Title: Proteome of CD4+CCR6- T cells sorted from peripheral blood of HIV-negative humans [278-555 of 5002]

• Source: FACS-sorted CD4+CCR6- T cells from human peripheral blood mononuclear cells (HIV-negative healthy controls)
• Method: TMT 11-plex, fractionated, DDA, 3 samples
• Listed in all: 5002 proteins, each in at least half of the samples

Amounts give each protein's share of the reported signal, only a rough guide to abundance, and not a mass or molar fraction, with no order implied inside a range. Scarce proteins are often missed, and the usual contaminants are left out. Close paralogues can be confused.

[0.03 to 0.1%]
ACAT1 [P24752]; ACIN1 [Q9UKV3]; ACLY [P53396]; ADAR [P55265]; AHCY [P23526]; AIFM1 [O95831]; AIP [O00170]; AK2 [P54819]; AKR1B1 [P15121]; ALDOC [P09972]; ANKRD44 [Q8N8A2]; ANP32A [P39687]; ANP32B [Q92688]; ANXA7 [P20073]; APBB1IP [Q7Z5R6]; API5 [Q9BZZ5].
APMAP [Q9HDC9]; APOB [P04114]; APRT [P07741]; ARPC4 [P59998]; ARPC5 [O15511]; ATM [Q13315]; ATP1A1 [P05023]; ATP5F1C [P36542]; ATP5PO [P48047]; BANF1 [O75531]; BCAP31 [P51572]; BCLAF1 [Q9NYF8]; CAPNS1 [P04632]; CAPZA1 [P52907]; CAST [P20810]; CBX3 [Q13185].
CCAR2 [Q8N163]; CD44 [P16070]; CDC37 [Q16543]; CDC42 [P60953]; CNDP2 [Q96KP4]; COPB1 [P53618]; COPG1 [Q9Y678]; CORO7 [P57737]; COX4I1 [P13073]; COX5A [P20674]; COX5B [P10606]; COX6C [P09669]; CRIP1 [P50238]; CTSD [P07339]; CYCS [P99999]; DARS1 [P14868].
DBNL [Q9UJU6]; DDX46 [Q7L014]; DDX5 [P17844]; DECR1 [Q16698]; DEF6 [Q9H4E7]; DEK [P35659]; DHX15 [O43143]; DKC1 [O60832]; DLD [P09622]; DNAJC8 [O75937]; DNM2 [P50570]; DOCK10 [Q96BY6]; DOCK8 [Q8NF50]; DSTN [P60981]; ECH1 [Q13011]; ECHS1 [P30084].
EEF1D [P29692]; EEF1G [P26641]; EFTUD2 [Q15029]; EHD1 [Q9H4M9]; EIF2S1 [P05198]; EIF2S3 [P41091]; EIF3C [Q99613]; EIF3D [O15371]; EIF3L [Q9Y262]; EIF4A3 [P38919]; ELMO1 [Q92556]; EML4 [Q9HC35]; ERAP1 [Q9NZ08]; ERP29 [P30040]; ETFA [P13804]; ETFB [P38117].
EWSR1 [Q01844]; FAM107B [Q9H098]; FARSB [Q9NSD9]; FGG [P02679]; FH [P07954]; FKBP5 [Q13451]; FLII [Q13045]; FLNB [O75369]; FN1 [P02751]; FNBP1 [Q96RU3]; FUS [P35637]; FYB1 [O15117]; G6PD [P11413]; GCN1 [Q92616]; GDI1 [P31150]; GIMAP4 [Q9NUV9].
GLO1 [Q04760]; GNAI2 [P04899]; GRB2 [P62993]; GSR [P00390]; GSTO1 [P78417]; GZMH [P20718]; HARS1 [P12081]; HCFC1 [P51610]; HNRNPA0 [Q13151]; HNRNPA1 [P09651]; HNRNPDL [O14979]; HNRNPF [P52597]; HSD17B10 [Q99714]; HSPA4 [P34932]; HYOU1 [Q9Y4L1]; IARS2 [Q9NSE4].
IDH3A [P50213]; ILK [Q13418]; IMMT [Q16891]; INPP5D [Q92835]; ITGA2B [P08514]; ITGAL [P20701]; ITGB1 [P05556]; KARS1 [Q15046]; KHSRP [Q92945]; KPNB1 [Q14974]; KTN1 [Q86UP2]; LAP3 [P28838]; LASP1 [Q14847]; LBR [Q14739]; LCK [P06239]; LCP2 [Q13094].
LGALS1 [P09382]; LRRFIP1 [Q32MZ4]; LYZ [P61626]; MAP4 [P27816]; MAPRE1 [Q15691]; MATR3 [P43243]; MTA2 [O94776]; MTHFD1 [P11586]; MTPN [P58546]; MYO18A [Q92614]; NARS1 [O43776]; NDUFA10 [O95299]; NDUFA4 [O00483]; NFKB1 [P19838]; NIBAN1 [Q9BZQ8]; NOP58 [Q9Y2X3].
NPEPPS [P55786]; NUP93 [Q8N1F7]; OPA1 [O60313]; OPTN [Q96CV9]; PABPC1 [P11940]; PAFAH1B1 [P43034]; PAK2 [Q13177]; PCBP1 [Q15365]; PDCD4 [Q53EL6]; PDHB [P11177]; PDIA6 [Q15084]; PFKL [P17858]; PFKP [Q01813]; PGAM1 [P18669]; PGD [P52209]; PGM1 [P36871].
PHB1 [P35232]; PHB2 [Q99623]; PNP [P00491]; PPA1 [Q15181]; PPA2 [Q9H2U2]; PPP1R7 [Q15435]; PPP2R1A [P30153]; PRDX5 [P30044]; PRDX6 [P30041]; PRKCB [P05771]; PRMT1 [Q99873]; PRPF19 [Q9UMS4]; PSAP [P07602]; PSMA1 [P25786]; PSMA3 [P25788]; PSMA4 [P25789].
PSMA7 [O14818]; PSMC3 [P17980]; PSMD13 [Q9UNM6]; PSMD2 [Q13200]; PSMD3 [O43242]; PTBP1 [P26599]; PTGES3 [Q15185]; PUF60 [Q9UHX1]; RAB11B [Q15907]; RAB7A [P51149]; RAC2 [P15153]; RALY [Q9UKM9]; RARS1 [P54136]; RBM14 [Q96PK6]; RBMX [P38159]; RCC2 [Q9P258].
RHOA [P61586]; RNH1 [P13489]; RPL14 [P50914]; RPL15 [P61313]; RPL18 [Q07020]; RPL18A [Q02543]; RPL21 [P46778]; RPL24 [P83731]; RPL27 [P61353]; RPL27A [P46776]; RPL28 [P46779]; RPL29 [P47914]; RPL30 [P62888]; RPL32 [P62910]; RPL35 [P42766]; RPL35A [P18077].
RPL9 [P32969]; RPN1 [P04843]; RPS10 [P46783]; RPS12 [P25398]; RPS15A [P62244]; RPS18 [P62269]; RPS25 [P62851]; RPS4X [P62701]; RPS6KA3 [P51812]; RPS7 [P62081]; RPS8 [P62241]; RPS9 [P46781]; RPSA [P08865]; RTCB [Q9Y3I0]; RUVBL1 [Q9Y265]; RUVBL2 [Q9Y230].
SAE1 [Q9UBE0]; SARNP [P82979]; SART3 [Q15020]; SDHB [P21912]; SEC31A [O94979]; SEPTIN2 [Q15019]; SEPTIN6 [Q14141]; SERBP1 [Q8NC51]; SET [Q01105]; SF3A1 [Q15459]; SF3A3 [Q12874]; SF3B2 [Q13435]; SH3BGRL [O75368]; SH3BP1 [Q9Y3L3]; SLC25A24 [Q6NUK1]; SMARCA5 [O60264].
SNRPB [P14678]; SNRPD2 [P62316]; SOD2 [P04179]; SRI [P30626]; SRRT [Q9BXP5]; SRSF3 [P84103]; SSBP1 [Q04837]; ST13 [P50502]; STK4 [Q13043]; SUN2 [Q9UH99]; SUPT16H [Q9Y5B9]; SYNCRIP [O60506]; TCEA1 [P23193]; TCOF1 [Q13428]; TFAM [Q00059]; THUMPD1 [Q9NXG2].
TMSB10 [P63313]; TOP1 [P11387]; TOP2B [Q02880]; TPM4 [P67936]; TRIM28 [Q13263]; TUBA4A [P68366]; TUBB [P07437]; UBA2 [Q9UBT2]; UBA6 [A0AVT1]; UBTF [P17480]; UGP2 [Q16851]; UQCRC1 [P31930]; USP14 [P54578]; USP5 [P45974]; USP7 [Q93009]; VASP [P50552].
VDAC3 [Q9Y277]; XPO1 [O14980]; YARS1 [P54577]; YWHAQ [P27348]; ZAP70 [P43403]; ZYX [Q15942].